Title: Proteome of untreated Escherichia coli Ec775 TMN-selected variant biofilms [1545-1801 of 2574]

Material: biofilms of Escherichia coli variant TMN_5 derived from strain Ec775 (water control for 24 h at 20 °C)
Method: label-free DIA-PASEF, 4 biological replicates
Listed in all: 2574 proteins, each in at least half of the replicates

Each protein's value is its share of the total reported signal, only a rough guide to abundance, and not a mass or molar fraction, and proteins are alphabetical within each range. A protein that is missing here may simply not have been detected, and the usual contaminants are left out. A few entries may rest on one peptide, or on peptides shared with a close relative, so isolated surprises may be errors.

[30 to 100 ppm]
aas (Bifunctional protein Aas)
ahr (Aldehyde reductase Ahr)
amiA (N-acetylmuramoyl-L-alanine amidase AmiA)
ampH (D-alanyl-D-alanine-carboxypeptidase/endopeptidase AmpH)
anmK (Anhydro-N-acetylmuramic acid kinase)
apaH (Bis(5'-nucleosyl)-tetraphosphatase [symmetrical])
argB (Acetylglutamate kinase)
arnT (Undecaprenyl phosphate-alpha-4-amino-4-deoxy-L-arabinose arabinosyl transferase)
basR (Transcriptional regulatory protein BasR)
bcsA (Cellulose synthase catalytic subunit [UDP-forming])
bioA (Adenosylmethionine-8-amino-7-oxononanoate aminotransferase)
bisC (Biotin sulfoxide reductase)
bluF (Blue light- and temperature-regulated antirepressor BluF)
btsR (Transcriptional regulatory protein BtsR)
cbl (HTH-type transcriptional regulator cbl)
cca (Multifunctional CCA protein)
cecR (HTH-type transcriptional dual regulator CecR)
cheA (Chemotaxis protein CheA)
cirA (Colicin I receptor)
clpS (ATP-dependent Clp protease adapter protein ClpS)
clsB (Cardiolipin synthase B)
cmoM (tRNA 5-carboxymethoxyuridine methyltransferase)
comR (HTH-type transcriptional repressor ComR)
copA (Copper-exporting P-type ATPase)
cpdA (3',5'-cyclic adenosine monophosphate phosphodiesterase CpdA)
cpxA (Sensor histidine kinase CpxA)
creA (Protein CreA)
csdE (Sulfur acceptor protein CsdE)
csrA (Carbon storage regulator)
cstA (Peptide transporter CstA)
dacB (D-alanyl-D-alanine carboxypeptidase DacB)
ddpX (D-alanyl-D-alanine dipeptidase)
deoR (Deoxyribose operon repressor)
dgcJ (Probable diguanylate cyclase DgcJ)
dgt (Deoxyguanosinetriphosphate triphosphohydrolase)
digH (Glycosyl hydrolase DigH)
dkgB (Methylglyoxal reductase DkgB)
dnaE (DNA polymerase III subunit alpha)
dsdA (D-serine dehydratase)
edd (Phosphogluconate dehydratase)
entA (2,3-dihydro-2,3-dihydroxybenzoate dehydrogenase)
entE (Enterobactin synthase component E)
entH (Proofreading thioesterase EntH)
envC (Murein hydrolase activator EnvC)
eptB (Kdo(2)-lipid A phosphoethanolamine 7''-transferase)
eutL (Bacterial microcompartment shell protein EutL)
exbB (Biopolymer transport protein ExbB)
flgE (Flagellar hook protein FlgE)
flgM (Negative regulator of flagellin synthesis)
frlR (Probable fructoselysine utilization operon transcriptional repressor)
ftsI (Peptidoglycan D,D-transpeptidase FtsI)
ftsK (DNA translocase FtsK)
gadB (Glutamate decarboxylase beta)
galS (HTH-type transcriptional regulator GalS)
gcvA (Glycine cleavage system transcriptional activator)
ggaR (HTH-type transcriptional regulator GgaR)
glaR (HTH-type transcriptional repressor GlaR)
glgX (Glycogen debranching enzyme)
glnL (Sensory histidine kinase/phosphatase NtrB)
gloA (Lactoylglutathione lyase)
glpE (Thiosulfate sulfurtransferase GlpE)
glsA2 (Glutaminase 2)
gmd (GDP-mannose 4,6-dehydratase)
gnsA (Protein GnsA)
greB (Transcription elongation factor GreB)
gsk (Guanosine-inosine kinase)
hcp (Hydroxylamine reductase)
hemN (Oxygen-independent coproporphyrinogen III oxidase)
hmp (Flavohemoprotein)
holA (DNA polymerase III subunit delta)
hpt (Hypoxanthine phosphoribosyltransferase)
hybD (Hydrogenase 2 maturation protease)
hycD (Formate hydrogenlyase subunit 4)
hycF (Formate hydrogenlyase subunit 6)
iadA (Isoaspartyl dipeptidase)
ilvY (HTH-type transcriptional regulator IlvY)
intB (Putative protein IntB)
ispB (Octaprenyl diphosphate synthase)
ispE (4-diphosphocytidyl-2-C-methyl-D-erythritol kinase)
kch (Voltage-gated potassium channel Kch)
kdgK (2-dehydro-3-deoxygluconokinase)
kdsC (3-deoxy-D-manno-octulosonate 8-phosphate phosphatase KdsC)
kdsD (Arabinose 5-phosphate isomerase KdsD)
kup (Low affinity potassium transport system protein Kup)
ldcA (Murein tetrapeptide carboxypeptidase)
ldcC (Constitutive lysine decarboxylase)
lnt (Apolipoprotein N-acyltransferase)
mdoB (Phosphoglycerol transferase I)
melB (Melibiose permease)
menC (o-succinylbenzoate synthase)
menI (1,4-dihydroxy-2-naphthoyl-CoA hydrolase)
metN (Methionine import ATP-binding protein MetN)
mgtA (Magnesium-transporting ATPase, P-type 1)
miaA (tRNA dimethylallyltransferase)
mioC (Protein MioC)
mlaB (Intermembrane phospholipid transport system binding protein MlaB)
mlc (DNA-binding transcriptional repressor Mlc)
mlrA (HTH-type transcriptional regulator MlrA)
mltC (Membrane-bound lytic murein transglycosylase C)
mltG (Endolytic murein transglycosylase)
moaC (Cyclic pyranopterin monophosphate synthase)
moaE (Molybdopterin synthase catalytic subunit)
mobA (Molybdenum cofactor guanylyltransferase)
mraZ (Transcriptional regulator MraZ)
mrdA (Peptidoglycan D,D-transpeptidase MrdA)
mscK (Mechanosensitive channel MscK)
mug (G/U mismatch-specific DNA glycosylase)
murJ (Lipid II flippase MurJ)
nanR (HTH-type transcriptional repressor NanR)
narI (Respiratory nitrate reductase 1 gamma chain)
narU (Nitrate/nitrite transporter NarU)
nfsA (Oxygen-insensitive NADPH nitroreductase)
nnr (Bifunctional NAD(P)H-hydrate repair enzyme Nnr)
nth (Endonuclease III)
nudC (NAD-capped RNA hydrolase NudC)
nudF (ADP-ribose pyrophosphatase)
nuoL (NADH-quinone oxidoreductase subunit L)
ogt (Methylated-DNA--protein-cysteine methyltransferase)
otsB (Trehalose-6-phosphate phosphatase)
paaY (Phenylacetic acid degradation protein PaaY)
panZ (PanD regulatory factor)
patA (Putrescine aminotransferase)
pdeN (Probable cyclic di-GMP phosphodiesterase PdeN)
pdhR (Pyruvate dehydrogenase complex repressor)
phnO (Aminoalkylphosphonate N-acetyltransferase)
phoB (Phosphate regulon transcriptional regulatory protein PhoB)
phoQ (Sensor protein PhoQ)
phoU (Phosphate-specific transport system accessory protein PhoU)
pliG (Inhibitor of g-type lysozyme)
pmrD (Signal transduction protein PmrD)
pncB (Nicotinate phosphoribosyltransferase)
psiF (Phosphate starvation-inducible protein PsiF)
pspC (Phage shock protein C)
qorB (Quinone oxidoreductase 2)
queA (S-adenosylmethionine:tRNA ribosyltransferase-isomerase)
radA (DNA repair protein RadA)
ravA (Regulatory ATPase RavA)
rbn (Ribonuclease BN)
rbsA (Ribose import ATP-binding protein RbsA)
rbsR (Ribose operon repressor)
rcsC (Sensor histidine kinase RcsC)
rdsA (Ribosomal RNA dihydrouridine synthase)
recD (RecBCD enzyme subunit RecD)
rep (ATP-dependent DNA helicase Rep)
rna (Ribonuclease I)
rnhB (Ribonuclease HII)
rnk (Regulator of nucleoside diphosphate kinase)
rssB (Regulator of RpoS)
rsxG (Ion-translocating oxidoreductase complex subunit G)
rtcB (RNA-splicing ligase RtcB)
ruvB (Holliday junction branch migration complex subunit RuvB)
sad (Succinate semialdehyde dehydrogenase [NAD(P)+] Sad)
scpB (Methylmalonyl-CoA decarboxylase)
secE (Protein translocase subunit SecE)
selO (Protein nucleotidyltransferase SelO)
selU (tRNA 2-selenouridine synthase)
slmA (Nucleoid occlusion factor SlmA)
sufD (Iron-sulfur cluster assembly protein SufD)
sufE (Cysteine desulfuration protein SufE)
syd (Protein Syd)
tag (DNA-3-methyladenine glycosylase 1)
tamB (Translocation and assembly module subunit TamB)
tdk (Thymidine kinase)
thrP (Threonine/serine transporter ThrP)
tnaB (Low affinity tryptophan permease)
tolA (Tol-Pal system protein TolA)
trmD (tRNA (guanine-N(1)-)-methyltransferase)
trmL (tRNA (cytidine(34)-2'-O)-methyltransferase)
trpGD (Bifunctional protein TrpGD)
trpR (Trp operon repressor)
truA (tRNA pseudouridine synthase A)
tsaE (tRNA threonylcarbamoyladenosine biosynthesis protein TsaE)
tsr (Methyl-accepting chemotaxis protein I)
ttcA (tRNA-cytidine(32) 2-sulfurtransferase)
tus (DNA replication terminus site-binding protein)
tyrA (T-protein)
uacR (Putative uric acid sigma-54-dependent transcriptional regulator UacR)
ubiJ (Ubiquinone biosynthesis accessory factor UbiJ)
ubiK (Ubiquinone biosynthesis accessory factor UbiK)
ugpC (sn-glycerol-3-phosphate import ATP-binding protein UgpC)
ung (Uracil-DNA glycosylase)
usg (USG-1 protein)
uvrC (UvrABC system protein C)
uxaA (Altronate dehydratase)
uxuR (Uxu operon transcriptional regulator)
waaO (Lipopolysaccharide glucosyltransferase WaaO)
wecA (Undecaprenyl-phosphate alpha-N-acetylglucosaminyl 1-phosphate transferase)
wecD (dTDP-fucosamine acetyltransferase)
xdhB (Putative xanthine dehydrogenase FAD-binding subunit XdhB)
xdhC (Putative xanthine dehydrogenase iron-sulfur-binding subunit XdhC)
xylF (D-xylose-binding periplasmic protein)
yacG (DNA gyrase inhibitor YacG)
yaeR (Uncharacterized protein YaeR)
yafK (Putative L,D-transpeptidase YafK)
yafS (Uncharacterized protein YafS)
yafV (Omega-amidase YafV)
yajD (Putative HNH nuclease YajD)
yajI (Uncharacterized lipoprotein YajI)
ybbA (Uncharacterized ABC transporter ATP-binding protein YbbA)
ybbJ (Inner membrane protein YbbJ)
ybcL (UPF0098 protein YbcL)
ybdF (Uncharacterized protein YbdF)
ybdR (Uncharacterized zinc-type alcohol dehydrogenase-like protein YbdR)
ybfE (Uncharacterized protein YbfE)
ybfF (Esterase YbfF)
ybhB (UPF0098 protein YbhB)
ybhP (Uncharacterized protein YbhP)
ybjD (Uncharacterized protein YbjD)
ycbX (Uncharacterized protein YcbX)
ycbZ (Putative Lon protease homolog)
yccF (Inner membrane protein YccF)
yccS (Inner membrane protein YccS)
ycfL (Uncharacterized protein YcfL)
ycgN (UPF0260 protein YcgN)
ychJ (UPF0225 protein YchJ)
ycjG (L-Ala-D/L-Glu epimerase)
ycjW (Uncharacterized HTH-type transcriptional regulator YcjW)
ydcF (Protein YdcF)
ydeJ (Protein YdeJ)
ydhJ (Uncharacterized protein YdhJ)
ydhX (Uncharacterized ferredoxin-like protein YdhX)
ydiV (Putative anti-FlhC(2)FlhD(4) factor YdiV)
ydjF (Uncharacterized HTH-type transcriptional regulator YdjF)
ydjZ (TVP38/TMEM64 family inner membrane protein YdjZ)
yehD (Uncharacterized fimbrial-like protein YehD)
yeiG (S-formylglutathione hydrolase YeiG)
yeiQ (Uncharacterized oxidoreductase YeiQ)
yejA (Uncharacterized protein YejA)
yfeC (Uncharacterized protein YfeC)
yffB (Protein YffB)
yfhG (Uncharacterized protein YfhG)
ygfX (Inner membrane protein YgfX)
yggT (Uncharacterized protein YggT)
ygiS (Probable deoxycholate-binding periplasmic protein YgiS)
yhdZ (Uncharacterized amino-acid ABC transporter ATP-binding protein YhdZ)
yhiI (Uncharacterized protein YhiI)
yiaY (Probable alcohol dehydrogenase)
yicN (Uncharacterized protein YicN)
yidQ (Uncharacterized protein YidQ)
yieK (Uncharacterized protein YieK)
yigI (Medium/long-chain acyl-CoA thioesterase YigI)
yihD (Protein YihD)
yiiQ (Uncharacterized protein YiiQ)
yjcE (Uncharacterized Na(+)/H(+) exchanger YjcE)
yjgM (Uncharacterized N-acetyltransferase YjgM)
ymcF (Protein YmcF)
ynfB (UPF0482 protein YnfB)
ynfC (UPF0257 lipoprotein YnfC)
ynfF (Probable dimethyl sulfoxide reductase chain YnfF)
ynfG (Probable anaerobic dimethyl sulfoxide reductase chain YnfG)
ynjA (Uncharacterized protein YnjA)
ynjB (Protein YnjB)
ynjH (Uncharacterized protein YnjH)
yohF (Uncharacterized oxidoreductase YohF)
ypeA (Acetyltransferase YpeA)
zntA (Zinc/cadmium/lead-transporting P-type ATPase)
zntR (HTH-type transcriptional regulator ZntR)